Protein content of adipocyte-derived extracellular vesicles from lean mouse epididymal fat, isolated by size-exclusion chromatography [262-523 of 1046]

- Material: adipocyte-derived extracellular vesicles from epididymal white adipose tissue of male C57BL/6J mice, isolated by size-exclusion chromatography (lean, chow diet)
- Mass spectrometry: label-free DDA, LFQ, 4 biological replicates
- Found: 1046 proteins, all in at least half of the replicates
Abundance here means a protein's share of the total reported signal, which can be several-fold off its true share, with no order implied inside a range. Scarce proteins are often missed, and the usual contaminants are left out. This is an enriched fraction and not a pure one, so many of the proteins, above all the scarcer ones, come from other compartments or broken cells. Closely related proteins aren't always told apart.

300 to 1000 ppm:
- Abhd15 (Protein ABHD15)  usual location: secreted
- Aldh3a2 (Aldehyde dehydrogenase family 3 member A2)  usual location: membrane and microsome membrane
- Anxa7 (Annexin A7)
- Apoh (Beta-2-glycoprotein 1)  usual location: secreted
- Arf1/Arf3/Arf2 (ADP-ribosylation factor 1)  usual location: Golgi and synapse
- Atp1a1 (Sodium/potassium-transporting ATPase subunit alpha-1)  usual location: cell membrane and basolateral cell membrane
- Atp2b4 (Plasma membrane calcium-transporting ATPase 4)  usual location: membrane and cell projection
- Atp5pd (ATP synthase peripheral stalk subunit d, mitochondrial)  usual location: mitochondrion
- Clec10a (C-type lectin domain family 10 member A)  usual location: membrane
- Cnpy2 (Protein canopy homolog 2)  usual location: endoplasmic reticulum
- Cox6c (Cytochrome c oxidase subunit 6C)  usual location: mitochondrion
- Cpne1 (Copine-1)  usual location: nucleus and cytoplasm
- Cpne3 (Copine-3)  usual location: nucleus and cytoplasm
- Cr1l (Complement component receptor 1-like protein)  usual location: membrane
- Dpm1 (Dolichol-phosphate mannosyltransferase subunit 1)  usual location: endoplasmic reticulum
- Ebp (3-beta-hydroxysteroid-Delta(8),Delta(7)-isomerase)  usual location: endoplasmic reticulum and nucleus
- Ergic3 (Endoplasmic reticulum-Golgi intermediate compartment protein 3)  usual location: endoplasmic reticulum and Golgi
- Erp29 (Endoplasmic reticulum resident protein 29)  usual location: endoplasmic reticulum and melanosome
- Fmo2 (Dimethylaniline monooxygenase [N-oxide-forming] 2)  usual location: microsome membrane and endoplasmic reticulum
- Glg1 (Golgi apparatus protein 1)  usual location: cell membrane and Golgi
- Gna11 (Guanine nucleotide-binding protein subunit alpha-11)  usual location: cell membrane and cytoplasm
- Gpd1 (Glycerol-3-phosphate dehydrogenase [NAD(+)], cytoplasmic)  usual location: cytoplasm
- Hsp90ab1 (Heat shock protein HSP 90-beta)  usual location: cytoplasm and melanosome
- Lman2l (VIP36-like protein)  usual location: endoplasmic reticulum and Golgi
- Mboat7 (Membrane-bound acylglycerophosphatidylinositol O-acyltransferase MBOAT7)  usual location: endoplasmic reticulum
- Mug1/Mug2 (Murinoglobulin-1)  usual location: secreted
- Negr1 (Neuronal growth regulator 1)  usual location: cell membrane
- Prdx1 (Peroxiredoxin-1)  usual location: cytoplasm
- Prdx4 (Peroxiredoxin-4)  usual location: cytoplasm and endoplasmic reticulum
- Prom1 (Prominin-1)  usual location: apical cell membrane and cell projection
- Psma1 (Proteasome subunit alpha type-1)  usual location: cytoplasm and nucleus
- Psma4 (Proteasome subunit alpha type-4)  usual location: cytoplasm and nucleus
- Psma7 (Proteasome subunit alpha type-7)  usual location: cytoplasm and nucleus
- Psmb2 (Proteasome subunit beta type-2)  usual location: cytoplasm and nucleus
- Psmb7 (Proteasome subunit beta type-7)  usual location: cytoplasm and nucleus
- Ptges (Prostaglandin E synthase)  usual location: membrane and cytoplasm
- Rhoa/Rhoc (Transforming protein RhoA)  usual location: cell membrane and cytoplasm
- Rpl12 (Large ribosomal subunit protein uL11)  usual location: cytoplasm
- Rpl18 (Large ribosomal subunit protein eL18)  usual location: cytoplasm and cytosol
- Rpl35a (Large ribosomal subunit protein eL33)  usual location: cytoplasm
- Rpl4 (Large ribosomal subunit protein uL4)  usual location: cytoplasm
- Rplp2 (Large ribosomal subunit protein P2)
- Rps16 (Small ribosomal subunit protein uS9)  usual location: cytoplasm and nucleus
- Scarb2 (Lysosome membrane protein 2)  usual location: lysosome
- Sec11a (Signal peptidase complex catalytic subunit SEC11A)  usual location: endoplasmic reticulum
- Selenot (Thioredoxin reductase-like selenoprotein T)  usual location: endoplasmic reticulum
- Serpina1d (Alpha-1-antitrypsin 1-4)  usual location: secreted
- Slc12a4 (Solute carrier family 12 member 4)  usual location: cell membrane
- Spcs2 (Signal peptidase complex subunit 2)  usual location: endoplasmic reticulum
- Sptlc2 (Serine palmitoyltransferase 2)  usual location: endoplasmic reticulum
- Ssr1 (Translocon-associated protein subunit alpha)  usual location: endoplasmic reticulum
- Stim1 (Stromal interaction molecule 1)  usual location: cell membrane and endoplasmic reticulum
- Tapbp (Tapasin)  usual location: endoplasmic reticulum
- Thbd (Thrombomodulin)  usual location: membrane
- Thy1 (Thy-1 membrane glycoprotein)  usual location: cell membrane
- Tmed3 (Transmembrane emp24 domain-containing protein 3)  usual location: endoplasmic reticulum and Golgi
- Tmx3 (Protein disulfide-isomerase TMX3)  usual location: endoplasmic reticulum
- Tubb4b/Tubb4a (Tubulin beta-4B chain)  usual location: cytoplasm and cytoskeleton
- Uqcrc2 (Cytochrome b-c1 complex subunit 2, mitochondrial)  usual location: mitochondrion
- Vamp8 (Vesicle-associated membrane protein 8)  usual location: lysosome and late endosome membrane
- Vim (Vimentin)  usual location: cytoplasm and cytoskeleton
- Ywhaz (14-3-3 protein zeta/delta)  usual location: cytoplasm and melanosome

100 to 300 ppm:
- Abcg2 (Broad substrate specificity ATP-binding cassette transporter ABCG2)  usual location: cell membrane and apical cell membrane
- Abhd12 (Lysophosphatidylserine lipase ABHD12)  usual location: endoplasmic reticulum and mitochondrion
- Abhd16a (Phosphatidylserine lipase ABHD16A)  usual location: membrane
- Actn1 (Alpha-actinin-1)  usual location: cytoplasm and cytoskeleton
- Adrb3 (Beta-3 adrenergic receptor)  usual location: cell membrane
- Ahnak (AHNAK nucleoprotein)
- Akr1b7 (Aldo-keto reductase family 1 member B7)  usual location: cytoplasm
- Alcam (CD166 antigen)  usual location: cell membrane and cell projection
- Aldh1a1 (Aldehyde dehydrogenase 1A1)  usual location: cytoplasm and cytosol
- Aldh1l1 (Cytosolic 10-formyltetrahydrofolate dehydrogenase)  usual location: cytoplasm and cytosol
- Aldh3b2 (Aldehyde dehydrogenase family 3 member B2)  usual location: lipid droplet
- Alg5 (Dolichyl-phosphate beta-glucosyltransferase)  usual location: endoplasmic reticulum
- Alg9 (Alpha-1,2-mannosyltransferase ALG9)  usual location: endoplasmic reticulum
- Alox5 (Polyunsaturated fatty acid 5-lipoxygenase)  usual location: cytoplasm and nucleus
- Antxr2 (Anthrax toxin receptor 2)  usual location: membrane
- Aplp2 (Amyloid beta precursor like protein 2)  usual location: cell membrane and nucleus
- Apoa4 (Apolipoprotein A-IV)  usual location: secreted
- Aqp1 (Aquaporin-1)  usual location: cell membrane
- Arl8b (ADP-ribosylation factor-like protein 8B)  usual location: late endosome membrane and lysosome
- Aspn (Asporin)  usual location: secreted and extracellular space
- Atp11c (Phospholipid-transporting ATPase 11C)  usual location: cell membrane and endoplasmic reticulum
- Atp1b3 (Sodium/potassium-transporting ATPase subunit beta-3)  usual location: apical cell membrane and basolateral cell membrane
- Atp5f1c (ATP synthase F(1) complex subunit gamma, mitochondrial)  usual location: mitochondrion
- Atp6v0a2 (V-type proton ATPase 116 kDa subunit a 2)  usual location: cell membrane and endosome membrane
- Atp6v1e1 (V-type proton ATPase subunit E 1)  usual location: apical cell membrane and cytoplasmic vesicle
- Atp9a (Probable phospholipid-transporting ATPase IIA)  usual location: early endosome membrane and recycling endosome membrane
- Bche (Cholinesterase)  usual location: secreted
- Ca4 (Carbonic anhydrase 4)  usual location: cell membrane
- Cachd1 (VWFA and cache domain-containing protein 1)  usual location: membrane
- Cd47 (Leukocyte surface antigen CD47)  usual location: cell membrane
- Cd5l (CD5 antigen-like)  usual location: secreted and cytoplasm
- Cd82 (CD82 antigen)  usual location: cell membrane and cytoplasmic vesicle
- Cd9 (CD9 antigen)  usual location: cell membrane and membrane
- Cdipt (CDP-diacylglycerol--inositol 3-phosphatidyltransferase)  usual location: endoplasmic reticulum and cell membrane
- Chmp4b (Charged multivesicular body protein 4b)  usual location: cytoplasm and cytosol
- Col18a1 (Collagen alpha-1(XVIII) chain)  usual location: secreted and extracellular space
- Cox4i1 (Cytochrome c oxidase subunit 4 isoform 1, mitochondrial)  usual location: mitochondrion
- Cox5b (Cytochrome c oxidase subunit 5B, mitochondrial)  usual location: mitochondrion
- Cpd (Carboxypeptidase D)  usual location: cell membrane
- Cpne2 (Copine-2)  usual location: cytoplasm and nucleus
- Creld1 (Protein disulfide isomerase Creld1)  usual location: membrane
- Crip1 (Cysteine-rich protein 1)
- Cst3 (Cystatin-C)  usual location: secreted
- Cybc1 (Cytochrome b-245 chaperone 1)  usual location: endoplasmic reticulum
- Cyp20a1 (Cytochrome P450 20A1)  usual location: membrane
- Cyp2d22 (Cytochrome P450)
- Cyp2f2 (Cytochrome P450 2F2)  usual location: endoplasmic reticulum and microsome membrane
- Cyp4b1 (Cytochrome P450 4B1)  usual location: endoplasmic reticulum and microsome membrane
- Cyp4v2 (Cytochrome P450 4V2)  usual location: endoplasmic reticulum
- Dad1 (Dolichyl-diphosphooligosaccharide--protein glycosyltransferase subunit DAD1)  usual location: endoplasmic reticulum
- Dag1 (Dystroglycan 1)  usual location: secreted and extracellular space
- Dgat1 (Diacylglycerol O-acyltransferase 1)  usual location: endoplasmic reticulum
- Dnajb11 (DnaJ homolog subfamily B member 11)  usual location: endoplasmic reticulum
- Dnajc13 (DnaJ heat shock protein family (Hsp40) member C13)
- Dpysl2 (Dihydropyrimidinase-related protein 2)  usual location: cytoplasm and cytosol
- Dync1h1 (Cytoplasmic dynein 1 heavy chain 1)  usual location: cytoplasm and cytoskeleton
- Ece1 (Endothelin-converting enzyme 1)  usual location: cell membrane
- Emc2 (ER membrane protein complex subunit 2)  usual location: endoplasmic reticulum
- Emc8 (ER membrane protein complex subunit 8)  usual location: endoplasmic reticulum
- Eno1 (Alpha-enolase)  usual location: cytoplasm and cell membrane
- Entpd5 (Ectonucleoside triphosphate diphosphohydrolase 5)  usual location: endoplasmic reticulum and secreted
- Ergic2 (Endoplasmic reticulum-Golgi intermediate compartment protein 2)  usual location: endoplasmic reticulum and Golgi
- Erlec1 (Endoplasmic reticulum lectin 1)  usual location: endoplasmic reticulum
- Ero1a (ERO1-like protein alpha)  usual location: endoplasmic reticulum and Golgi
- Esyt1 (Extended synaptotagmin-1)  usual location: endoplasmic reticulum and cell membrane
- Fam20b (Glycosaminoglycan xylosylkinase)  usual location: Golgi
- Fcgrt (IgG receptor FcRn large subunit p51)  usual location: cell membrane and endosome membrane
- Fgb (Fibrinogen beta chain)  usual location: secreted
- Fitm2 (Acyl-coenzyme A diphosphatase FITM2)  usual location: endoplasmic reticulum
- Fkbp2 (Peptidyl-prolyl cis-trans isomerase FKBP2)  usual location: endoplasmic reticulum
- Fkbp9 (Peptidyl-prolyl cis-trans isomerase FKBP9)  usual location: endoplasmic reticulum
- Flot2 (Flotillin-2)  usual location: cell membrane and membrane
- Fth1 (Ferritin heavy chain)  usual location: cytoplasm and cytoplasmic vesicle
- G6pdx (Glucose-6-phosphate 1-dehydrogenase X)  usual location: cytoplasm and cytosol
- Galnt2 (Polypeptide N-acetylgalactosaminyltransferase 2)  usual location: Golgi and secreted
- Gapdh (Glyceraldehyde-3-phosphate dehydrogenase)  usual location: cytoplasm and cytosol
- Glb1l2 (Beta-galactosidase-1-like protein 2)  usual location: secreted
- Glud1 (Glutamate dehydrogenase 1, mitochondrial)  usual location: mitochondrion and endoplasmic reticulum
- Gnb2 (Guanine nucleotide-binding protein G(I)/G(S)/G(T) subunit beta-2)  usual location: cytoplasm and perinuclear region
- Gng12 (Guanine nucleotide-binding protein G(I)/G(S)/G(O) subunit gamma-12)  usual location: cell membrane
- Golim4 (Golgi integral membrane protein 4)  usual location: Golgi and endosome membrane
- Gpat3 (Glycerol-3-phosphate acyltransferase 3)  usual location: endoplasmic reticulum
- Gpx4 (Phospholipid hydroperoxide glutathione peroxidase GPX4)  usual location: mitochondrion and cytoplasm
- H2-Ab1 (H-2 class II histocompatibility antigen, A beta chain)  usual location: membrane
- H2-K1 (H-2 class I histocompatibility antigen, K-B alpha chain)  usual location: membrane
- Hadhb (Trifunctional enzyme subunit beta, mitochondrial)  usual location: mitochondrion and endoplasmic reticulum
- Hk1 (Hexokinase-1)  usual location: mitochondrion and cytoplasm
- Hm13 (Signal peptide peptidase)  usual location: endoplasmic reticulum and membrane
- Hsd17b11 (Estradiol 17-beta-dehydrogenase 11)  usual location: endoplasmic reticulum and lipid droplet
- Hsd17b4 (Peroxisomal multifunctional enzyme type 2)  usual location: peroxisome
- Hspa13 (Heat shock 70 kDa protein 13)  usual location: microsome and endoplasmic reticulum
- Hspa8 (Heat shock cognate 71 kDa protein)  usual location: cytoplasm and melanosome
- Hyou1 (Hypoxia up-regulated protein 1)  usual location: endoplasmic reticulum
- Ifitm3 (Interferon-induced transmembrane protein 3)  usual location: cell membrane and late endosome membrane
- Itga5 (Integrin alpha-5)  usual location: cell membrane and cell junction
- Itga6 (Integrin alpha-6)  usual location: cell membrane
- Itga7 (Integrin alpha-7)  usual location: membrane
- Itgav (Integrin alpha-V)  usual location: cell membrane and cell junction
- Jagn1 (Protein jagunal homolog 1)  usual location: endoplasmic reticulum
- Ldha (L-lactate dehydrogenase A chain)  usual location: cytoplasm
- Lmf1 (Lipase maturation factor 1)  usual location: endoplasmic reticulum
- Lpcat3 (Lysophospholipid acyltransferase 5)  usual location: endoplasmic reticulum
- Man1a1 (Mannosyl-oligosaccharide 1,2-alpha-mannosidase IA)  usual location: Golgi
- Man2a1 (Alpha-mannosidase 2)  usual location: Golgi
- Man2a2 (Alpha-mannosidase 2x)  usual location: Golgi
- Mesd (LRP chaperone MESD)  usual location: endoplasmic reticulum
- Mfge8 (Lactadherin)  usual location: membrane and secreted
- Mgat1 (Alpha-1,3-mannosyl-glycoprotein 2-beta-N-acetylglucosaminyltransferase)  usual location: Golgi and cytoplasm
- Mogat1 (2-acylglycerol O-acyltransferase 1)  usual location: endoplasmic reticulum
- Msn (Moesin)  usual location: cell membrane and cytoplasm
- Mtarc2 (Mitochondrial amidoxime reducing component 2)  usual location: mitochondrion and peroxisome
- Myadm (Myeloid-associated differentiation marker)  usual location: membrane
- Naalad2 (N-acetylated-alpha-linked acidic dipeptidase 2)  usual location: cell membrane
- Napa (Alpha-soluble NSF attachment protein)  usual location: cell membrane
- Ncln (BOS complex subunit NCLN)  usual location: endoplasmic reticulum
- Ndufa13 (NADH dehydrogenase [ubiquinone] 1 alpha subcomplex subunit 13)  usual location: mitochondrion and nucleus
- Ndufa9 (NADH dehydrogenase [ubiquinone] 1 alpha subcomplex subunit 9, mitochondrial)  usual location: mitochondrion
- Ndufb4 (NADH dehydrogenase [ubiquinone] 1 beta subcomplex subunit 4)  usual location: mitochondrion
- Nenf (Neudesin)  usual location: secreted and extracellular space
- Nme2 (Nucleoside diphosphate kinase B)  usual location: cytoplasm and cell projection
- Nptn (Neuroplastin)  usual location: cell membrane and postsynaptic density
- Nt5e (5'-nucleotidase)  usual location: cell membrane
- Parp4 (Protein mono-ADP-ribosyltransferase PARP4)  usual location: cytoplasm and nucleus
- Phb1 (Prohibitin 1)  usual location: mitochondrion and nucleus
- Phb2 (Prohibitin-2)  usual location: mitochondrion and cytoplasm
- Pigk (GPI-anchor transamidase)  usual location: endoplasmic reticulum
- Pigt (GPI-anchor transamidase component PIGT)  usual location: endoplasmic reticulum
- Pkm (Pyruvate kinase PKM)  usual location: cytoplasm and nucleus
- Preb (Guanine nucleotide-exchange factor SEC12)  usual location: endoplasmic reticulum and nucleus
- Prkacb/Prkaca (cAMP-dependent protein kinase catalytic subunit beta)  usual location: cytoplasm and cell membrane
- Prom2 (Prominin-2)  usual location: apical cell membrane and basolateral cell membrane
- Prpf8 (Pre-mRNA-processing-splicing factor 8)  usual location: nucleus
- Psap (Prosaposin)  usual location: secreted and lysosome
- Psma2 (Proteasome subunit alpha type-2)  usual location: cytoplasm and nucleus
- Psmb8 (Proteasome subunit beta type-8)  usual location: cytoplasm and nucleus
- Ptgis (Prostacyclin synthase)  usual location: endoplasmic reticulum
- Rab10 (Ras-related protein Rab-10)  usual location: cytoplasmic vesicle membrane and Golgi
- Rab11b/Rab11a (Ras-related protein Rab-11B)  usual location: recycling endosome membrane and cytoplasmic vesicle
- Rab8a (Ras-related protein Rab-8A)  usual location: cell membrane and Golgi
- Rcn1 (Reticulocalbin-1)  usual location: endoplasmic reticulum
- Rdh11 (Retinol dehydrogenase 11)  usual location: endoplasmic reticulum
- Rer1 (Protein RER1)  usual location: Golgi
- Retsat (All-trans-retinol 13,14-reductase)  usual location: endoplasmic reticulum
- Rpl13a (Large ribosomal subunit protein uL13)  usual location: cytoplasm
- Rpl17 (Large ribosomal subunit protein uL22)  usual location: cytoplasm
- Rpl19 (Large ribosomal subunit protein eL19)  usual location: cytoplasm
- Rpl27 (Large ribosomal subunit protein eL27)  usual location: cytoplasm and cytosol
- Rpl36 (Large ribosomal subunit protein eL36)  usual location: cytoplasm and cytosol
- Rpl8 (Large ribosomal subunit protein uL2)  usual location: cytoplasm
- Rps25 (Small ribosomal subunit protein eS25)  usual location: cytoplasm
- Rps3a (Small ribosomal subunit protein eS1)  usual location: cytoplasm and nucleus
- Rps5 (Small ribosomal subunit protein uS7)  usual location: cytoplasm and nucleus
- Rps6 (Small ribosomal subunit protein eS6)  usual location: cytoplasm and nucleus
- Rps8 (Small ribosomal subunit protein eS8)  usual location: cytoplasm and membrane
- Rras (Ras-related protein R-Ras)  usual location: cell membrane
- Sdf4 (45 kDa calcium-binding protein)  usual location: Golgi
- Sec61a1 (Protein transport protein Sec61 subunit alpha isoform 1)  usual location: endoplasmic reticulum
- Sec62 (Translocation protein SEC62)  usual location: endoplasmic reticulum
- Sgcd (Delta-sarcoglycan)  usual location: cell membrane and sarcolemma
- Sgpl1 (Sphingosine-1-phosphate lyase 1)  usual location: endoplasmic reticulum
- Sigmar1 (Sigma non-opioid intracellular receptor 1)  usual location: nucleus and cytoplasmic vesicle
- Slc16a1 (Monocarboxylate transporter 1)  usual location: cell membrane and basolateral cell membrane
- Slc25a1 (Tricarboxylate transport protein, mitochondrial)  usual location: mitochondrion
- Slc27a4 (Long-chain fatty acid transport protein 4)  usual location: endoplasmic reticulum
- Slc2a3 (Solute carrier family 2, facilitated glucose transporter member 3)  usual location: cell membrane and perikaryon
- Slc44a1 (Choline transporter-like protein 1)  usual location: cell membrane and mitochondrion
- Slc9a6 (Sodium/hydrogen exchanger 6)  usual location: endosome membrane and recycling endosome membrane
- Smpdl3b (Acid sphingomyelinase-like phosphodiesterase 3b)  usual location: secreted and cell membrane
- Sri (Sorcin)  usual location: cytoplasm and sarcoplasmic reticulum membrane
- Steap3 (Metalloreductase STEAP3)  usual location: endosome membrane
- Stom (Stomatin)  usual location: cell membrane and cytoplasm
- Sts (Steryl-sulfatase)  usual location: microsome membrane and endoplasmic reticulum
- Stt3a (Dolichyl-diphosphooligosaccharide--protein glycosyltransferase subunit STT3A)  usual location: endoplasmic reticulum
- Surf4 (Surfeit locus protein 4)  usual location: endoplasmic reticulum and Golgi
- Susd2 (Sushi domain-containing protein 2)  usual location: cell membrane
- Tbl2 (Transducin beta-like protein 2)
- Tenm4 (Teneurin-4)  usual location: cell membrane and cell projection
- Tex264 (Testis-expressed protein 264 homolog)  usual location: endoplasmic reticulum and cytoplasmic vesicle
- Tgfbi (Transforming growth factor-beta-induced protein ig-h3)  usual location: secreted and extracellular space
- Tgoln1/Tgoln2 (Trans-Golgi network integral membrane protein 1)  usual location: cell membrane and Golgi
- Tm9sf4 (Transmembrane 9 superfamily member 4)  usual location: membrane and Golgi
- Tmco1 (Calcium load-activated calcium channel)  usual location: endoplasmic reticulum and Golgi
- Tmem33 (Transmembrane protein 33)  usual location: endoplasmic reticulum and melanosome
- Tor1aip2 (Torsin-1A-interacting protein 2)  usual location: endoplasmic reticulum and nucleus
- Tpi1 (Triosephosphate isomerase)  usual location: cytoplasm
- Tpm1 (Tropomyosin alpha-1 chain)  usual location: cytoplasm and cytoskeleton
- Trarg1 (Trafficking regulator of GLUT4 1)  usual location: cell membrane and endomembrane system
- Txn (Thioredoxin)  usual location: nucleus and cytoplasm
- Txndc12 (Thioredoxin domain-containing protein 12)  usual location: endoplasmic reticulum
- Txndc5 (Thioredoxin domain-containing protein 5)  usual location: endoplasmic reticulum
- Upk3b (Uroplakin-3b)  usual location: cell membrane
- Uqcrb (Cytochrome b-c1 complex subunit 7)  usual location: mitochondrion
- Uqcrfs1 (Cytochrome b-c1 complex subunit Rieske, mitochondrial)  usual location: mitochondrion
- Vdac1 (Non-selective voltage-gated ion channel VDAC1)  usual location: mitochondrion and cell membrane
- Vdac3 (Non-selective voltage-gated ion channel VDAC3)  usual location: mitochondrion and membrane
- Vnn1 (Pantetheinase)  usual location: cell membrane
- Vps35 (Vacuolar protein sorting-associated protein 35)  usual location: cytoplasm and membrane
- Vtn (Vitronectin)  usual location: secreted and extracellular space
- Vwf (von Willebrand factor)  usual location: secreted and extracellular space
- Xdh (Xanthine dehydrogenase/oxidase)  usual location: cytoplasm and peroxisome